== Arabidopsis thaliana CRR6 Protein CHLORORESPIRATORY REDUCTION 6, chloroplastic ==

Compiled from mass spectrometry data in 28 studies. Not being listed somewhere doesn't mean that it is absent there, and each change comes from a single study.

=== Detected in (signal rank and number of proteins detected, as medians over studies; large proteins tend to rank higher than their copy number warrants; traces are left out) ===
rosette | no. 1700 of 4600 (2 studies, 1300 to 2100)
leaf | no. 1300 of 2800 (5 studies, 390 to 1700)
seedling (Arabidopsis thaliana with Actinacidiphila bryophytorum) | no. 1300 of 2400 (1 study)
seedling (Arabidopsis thaliana with Actinacidiphila cocklensis) | no. 1300 of 2400 (1 study)
seedling | no. 2000 of 4900 (13 studies, middle half 1600 to 2200)
whole plant | no. 2300 of 4600 (5 studies, 740 to 2700)
shoot | no. 2400 of 4400 (3 studies, 2100 to 2600)
leaf epidermis (Arabidopsis thaliana with Fusarium graminearum) | no. 2300 of 3600 (1 study)

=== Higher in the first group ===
whole seedlings of Arabidopsis thaliana Col-0 grown 3 days in the dark | 24 h white light vs 0 h (etiolated) | 3.2-fold (n=3)
whole seedlings of Arabidopsis thaliana Col-0 grown 3 days in the dark | 48 h white light vs 0 h (etiolated) | 3.9-fold (n=3)
whole seedlings of Arabidopsis thaliana Col-0 grown 3 days in the dark | 72 h white light vs 0 h (etiolated) | 4.8-fold (n=3)
whole seedlings of Arabidopsis thaliana Col-0 grown 3 days in the dark | 96 h white light vs 0 h (etiolated) | 4.5-fold (n=3)

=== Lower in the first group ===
leaves of 28-day-old Arabidopsis thaliana plants | pNHP2 line vs wild type | 1.9-fold (n=3)
6-day-old Arabidopsis thaliana Col-0 seedlings | lincomycin vs untreated, in Col-0 | quantified only in Col-0 control (n=3)
6-day-old Arabidopsis thaliana gun1-102 mutant seedlings | lincomycin vs untreated, in gun1-102 mutant | quantified only in gun1 control (n=3)
8-day-old dark-grown seedlings of Arabidopsis thaliana | lon1-1 mutant vs wild type Col-0 | 1.5-fold (n=3)
Arabidopsis thaliana Col-0 plants | nitrogen starvation vs control with nitrogen | 4.4-fold (n=4)
Arabidopsis thaliana plants | carbon starvation vs control with carbon, in atg5 knockout | 1.7-fold (n=4)
Arabidopsis thaliana plants | nitrogen starvation vs control with nitrogen, in atg5 knockout | 9.3-fold (n=4)
Arabidopsis thaliana plants | carbon starvation vs control with carbon, in atg7 knockout | 1.7-fold (n=4); this study has 3 more such comparisons